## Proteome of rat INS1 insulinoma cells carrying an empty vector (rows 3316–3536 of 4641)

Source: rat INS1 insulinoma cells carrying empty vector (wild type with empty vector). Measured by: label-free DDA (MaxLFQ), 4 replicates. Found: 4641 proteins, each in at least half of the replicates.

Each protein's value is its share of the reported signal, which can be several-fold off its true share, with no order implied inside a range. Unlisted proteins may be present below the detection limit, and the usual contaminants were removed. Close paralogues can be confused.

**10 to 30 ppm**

| gene | description |
| --- | --- |
| A0A0G2K7S2 |  |
| Abhd6 | Monoacylglycerol lipase ABHD6 |
| Acot2/Acot1 | Acyl-coenzyme A thioesterase 2, mitochondrial |
| Adap1 | ArfGAP with dual PH domains 1 |
| Agk | Acylglycerol kinase, mitochondrial |
| Apip | Methylthioribulose-1-phosphate dehydratase |
| Asb6 | Ankyrin repeat and SOCS box-containing 6 |
| Bace2 | Beta-secretase 2 |
| Bag3 |  |
| Brd2 | Bromodomain-containing protein 2 |
| Bsdc1 | BSD domain containing 1 |
| Ccdc43 | Coiled-coil domain-containing protein 43 |
| Cd2bp2 | CD2 antigen cytoplasmic tail-binding protein 2 |
| Cd82 | CD82 antigen |
| Cep41 | Centrosomal protein of 41 kDa |
| Cetn2 | Centrin 2 |
| Cfap418 | Cilia- and flagella-associated protein 418 |
| Chmp1b2 | Charged multivesicular body protein 1B2 |
| Cit | Citron rho-interacting kinase |
| Clcc1 | Chloride channel CLIC-like protein 1 |
| Coa7 | Cytochrome c oxidase assembly factor 7 |
| Csnk1e | non-specific serine/threonine protein kinase |
| Cstf3 | Cleavage stimulation factor subunit 3 |
| Ddx31 | ATP-dependent RNA helicase |
| Dgcr8 | Microprocessor complex subunit DGCR8 |
| Dhrs7 | Dehydrogenase/reductase 7 |
| Dip2b | Disco-interacting protein 2 homolog B |
| Elmo2 | Engulfment and cell motility 2 |
| Elof1 | Transcription elongation factor 1 homolog |
| Ep400 | E1A-binding protein p400 |
| Ephx1 | Epoxide hydrolase 1 |
| Esf1 | ESF1 homolog |
| Exoc7 | Exocyst complex component 7 |
| Fam32a | Protein FAM32A |
| Fat1 | FAT atypical cadherin 1 |
| Fbxo6 | F-box only protein 6 |
| Gcc1 | GRIP and coiled-coil domain-containing protein 1 |
| Gnl3l | G protein nucleolar 3 like |
| Gnpnat1 |  |
| Golm2 | Protein GOLM2 |
| Hebp2 | Heme-binding protein 2 |
| Hs2st1 | Heparan sulfate 2-O-sulfotransferase 1 |
| Isy1 | Pre-mRNA-splicing factor ISY1 homolog |
| Lgmn | Legumain |
| Limch1 | LIM and calponin homology domains 1 |
| Lin7a | Protein lin-7 homolog A |
| Mapk8 | Mitogen-activated protein kinase 8 |
| Mff | Mitochondrial fission factor |
| Micu1 | Calcium uptake protein 1, mitochondrial |
| Mrpl54 | Large ribosomal subunit protein mL54 |
| Mrps10 | Small ribosomal subunit protein uS10m |
| Mrps11 | Mitochondrial ribosomal protein S11 |
| Mtmr2 | Phosphatidylinositol-3,5-bisphosphate 3-phosphatase MTMR2 |
| Myl3/Myl1 | Myosin light chain 3 |
| Nbas | NBAS subunit of NRZ tethering complex |
| Ndufaf2 | NADH:ubiquinone oxidoreductase complex assembly factor 2 |
| Nelfe | Negative elongation factor E |
| Nfyc | Nuclear transcription factor Y subunit gamma |
| Nrbp1 | Nuclear receptor-binding protein |
| Nsun4 | 5-cytosine rRNA methyltransferase NSUN4 |
| Pam | Peptidylglycine alpha-amidating monooxygenase |
| Pcm1 | Pericentriolar material 1 |
| Pdcd4 | Programmed cell death protein 4 |
| Pecr | Peroxisomal trans-2-enoyl-CoA reductase |
| Pigx | GPI alpha-1,4-mannosyltransferase I, stabilizing subunit |
| Plcg1 | 1-phosphatidylinositol 4,5-bisphosphate phosphodiesterase gamma-1 |
| Pogz | Pogo transposable element with ZNF domain |
| Prrt1b | Proline rich transmembrane protein 1B |
| Ptgfrn | Prostaglandin F2 receptor negative regulator |
| Ptk2 | Focal adhesion kinase 1 |
| Pttg1ip | Pituitary tumor-transforming gene 1 protein-interacting protein |
| Pxn | Paxillin |
| Rabggtb | Geranylgeranyl transferase type-2 subunit beta |
| Rad18 | E3 ubiquitin-protein ligase RAD18 |
| Rars2 | Probable arginine--tRNA ligase, mitochondrial |
| Rig1 | RNA helicase |
| Rnf213 | Ring finger protein 213 |
| Rtf1 | Rtf1, Paf1/RNA polymerase II complex component, homolog (S. cerevisiae) |
| Rundc3a | RUN domain-containing protein 3A |
| Sdc1 | Syndecan-1 |
| Shprh | SNF2 histone linker PHD RING helicase |
| Slc25a25 | Mitochondrial adenyl nucleotide antiporter SLC25A25 |
| Smarca1 | SWI/SNF related, matrix associated, actin dependent regulator of chromatin, subfamily a, member 1 |
| Spg21 | Maspardin |
| St8sia3 | ST8 alpha-N-acetyl-neuraminide alpha-2,8-sialyltransferase 3 |
| Stambp | STAM-binding protein |
| Stn1 | CST complex subunit STN1 |
| Stx6 | Syntaxin-6 |
| Tatdn1 | Deoxyribonuclease TATDN1 |
| Terf2ip | Telomeric repeat-binding factor 2-interacting protein 1 |
| Tp53rkb | non-specific serine/threonine protein kinase |
| Trim21 | E3 ubiquitin-protein ligase TRIM21 |
| Tsen15 | tRNA-splicing endonuclease subunit SEN15 |
| Ube2a | Ubiquitin-conjugating enzyme E2A |
| Utp18 | UTP18 small subunit processome component |
| Vps51 | Vacuolar protein sorting-associated protein 51 homolog |
| Wipf2 | WAS/WASL interacting protein family, member 2 |
| Yars2 | Tyrosine--tRNA ligase, mitochondrial |
| Yipf3 | Protein YIPF3 |
| Zc3h4 | Zinc finger CCCH-type containing 4 |
| Zhx3 | Zinc fingers and homeoboxes protein 3 |
| Zzef1 | Zinc finger ZZ-type and EF-hand domain containing 1 |

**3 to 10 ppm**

| symbol | name |
| --- | --- |
| A0A0G2K0C5 |  |
| Abcc3 | ATP-binding cassette sub-family C member 3 |
| Abhd10 | Palmitoyl-protein thioesterase ABHD10, mitochondrial |
| Akap17a | A-kinase anchoring protein 17A |
| Anapc4 | Anaphase-promoting complex subunit 4 |
| Ap1s2 | AP complex subunit sigma |
| Arl6ip1 | ADP-ribosylation factor like GTPase 6 interacting protein 1 |
| Armc10 | Armadillo repeat-containing protein 10 |
| Arvcf | Splicing regulator ARVCF |
| Camkk2 | Calcium/calmodulin-dependent protein kinase kinase 2 |
| Casp7 |  |
| Cd47 | Leukocyte surface antigen CD47 |
| Cdc123 | Translation initiation factor eIF2 assembly protein |
| Cdc42ep4 | CDC42 effector protein 4 |
| Cers5 | Lass5 protein |
| Chaf1a | Chromatin assembly factor 1 subunit A |
| Chtf18 | Chromosome transmission fidelity factor 18 |
| Clptm1l | Lipid scramblase CLPTM1L |
| Coa3 | Cytochrome c oxidase assembly factor 3 |
| Cog7 | Conserved oligomeric Golgi complex subunit 7 |
| Coro1a | Coronin-1A |
| Ddx52 | Probable ATP-dependent RNA helicase DDX52 |
| Dhcr24 | Delta(24)-sterol reductase |
| Disp2 | Protein dispatched homolog 2 |
| Dmap1 | DNA methyltransferase 1-associated protein 1 |
| Dpm3 | Dolichol-phosphate mannosyltransferase subunit 3 |
| Dpp6 | A-type potassium channel modulatory protein DPP6 |
| Ecd | Ecdysoneless cell cycle regulator |
| Erc1 | ELKS/RAB6-interacting/CAST family member 1 |
| Far1 | Fatty acyl-CoA reductase 1 |
| Flad1 |  |
| Frg1 | Protein FRG1 |
| Gbp2 | Guanylate-binding protein 2 |
| Gipc1 | PDZ domain-containing protein GIPC1 |
| Gpaa1 | GPI-anchor transamidase component GPAA1 |
| Gusb | Beta-glucuronidase |
| Habp4 | Intracellular hyaluronan-binding protein 4 |
| Hycc1 | Hyccin PI4KA lipid kinase complex subunit 1 |
| Hyi | Hydroxypyruvate isomerase |
| Igtp | Interferon gamma induced GTPase |
| Ipo13 | Importin-13 |
| Irgm | Immunity-related GTPase family M protein |
| Isca2 | Iron-sulfur cluster assembly 2 |
| Ivns1abp | Influenza virus NS1A binding protein |
| Jagn1 | Protein jagunal homolog 1 |
| Lclat1 | Lysocardiolipin acyltransferase 1 |
| Lemd2 | LEM domain containing 2 |
| Lpcat4 | Lysophosphatidylcholine acyltransferase 4 |
| Lrrc41 | Leucine-rich repeat-containing protein 41 |
| Marchf5 | E3 ubiquitin-protein ligase MARCHF5 |
| Mark3 | MAP/microtubule affinity-regulating kinase 3 |
| Mdc1 | Mediator of DNA damage checkpoint protein 1 |
| Mlkl | Mixed lineage kinase domain-like protein |
| Mob4 | MOB-like protein phocein |
| Mrpl21 | Large ribosomal subunit protein bL21m |
| Mrps33 | Small ribosomal subunit protein mS33 |
| Mtfr1l | Mitochondrial fission regulator 1-like |
| Ncdn | Neurochondrin |
| Ncs1 | Neuronal calcium sensor 1 |
| Nol7 | Nucleolar protein 7 |
| Nr3c1 | Glucocorticoid receptor |
| Nt5c | 5', 3'-nucleotidase, cytosolic |
| Nup37 | Nucleoporin Nup37 |
| Pam16 | Presequence translocase associated motor 16 |
| Pars2 | Probable proline--tRNA ligase, mitochondrial |
| Pdpr | Pyruvate dehydrogenase phosphatase regulatory subunit, mitochondrial |
| Pdzd11 | PDZ domain containing 11 (Predicted), isoform CRA_c |
| Phc2 | Polyhomeotic homolog 2 |
| Phf10 | PHD finger protein 10 |
| Pigk |  |
| Plcb4 | 1-phosphatidylinositol 4,5-bisphosphate phosphodiesterase beta-4 |
| Pold1 | DNA polymerase delta catalytic subunit |
| Pomgnt2 | Protein O-linked-mannose beta-1,4-N-acetylglucosaminyltransferase 2 |
| Ppp1r9a | Neurabin-1 |
| Ppp2r1b | Serine/threonine-protein phosphatase 2A 65 kDa regulatory subunit A beta isoform |
| Prcc | Proline rich mitotic checkpoint control factor |
| Ptar1 | Protein prenyltransferase alpha subunit repeat containing 1 |
| Pten | Phosphatidylinositol 3,4,5-trisphosphate 3-phosphatase and dual-specificity protein phosphatase PTEN |
| Ptpn2 | Tyrosine-protein phosphatase non-receptor type 2 |
| Ptprn | Receptor-type tyrosine-protein phosphatase-like N |
| Pwp2 | Periodic tryptophan protein 2 homolog |
| Qrich1 | Glutamine-rich 1 |
| Rabif | Guanine nucleotide exchange factor MSS4 |
| Rbbp6 | RB binding protein 6, ubiquitin ligase |
| Rcor3 | Rcor3 protein |
| Rfc1 | Replication factor C subunit 1 |
| Rhot2 | Mitochondrial Rho GTPase 2 |
| Rngtt | mRNA-capping enzyme |
| Romo1 | Reactive oxygen species modulator 1 |
| Rrp1b | Ribosomal RNA processing 1B |
| Scrn3 | Secernin 3 |
| Shc1 | SHC-transforming protein 1 |
| Shcbp1 | SHC SH2 domain-binding protein 1 |
| Sil1 | Nucleotide exchange factor SIL1 |
| Smarcb1 | SWI/SNF-related matrix-associated actin-dependent regulator of chromatin subfamily B member 1 |
| Sphk2 |  |
| Srfbp1 | Serum response factor-binding protein 1 |
| Stat2 | Signal transducer and activator of transcription |
| Stxbp5 | Syntaxin-binding protein 5 |
| Syt5 | Synaptotagmin-5 |
| Tapbp | TAP binding protein |
| Tbc1d9b | TBC1 domain family member 9B |
| Tctn2 | V-type proton ATPase subunit a |
| Thoc7 | THO complex subunit 7 |
| Tmbim6 | Bax inhibitor 1 |
| Tmem63b | Transmembrane protein 63B |
| Tmem97 | Sigma intracellular receptor 2 |
| Tmub2 | Transmembrane and ubiquitin-like domain-containing protein 2 |
| Tor2a | Torsin-2A |
| Trabd | TraB domain containing |
| Ttl | Tubulin--tyrosine ligase |
| Tut7 | RNA uridylyltransferase |
| Ube2r2 | E2 ubiquitin-conjugating enzyme |
| Ubr2 | E3 ubiquitin-protein ligase |
| Utp3 | Something about silencing protein 10 |
| Wdr13 | WD repeat domain 13 |
| Wiz | WIZ zinc finger |
| Xrcc1 | DNA repair protein XRCC1 |
| Zbtb7a | Zinc finger and BTB domain-containing protein 7A |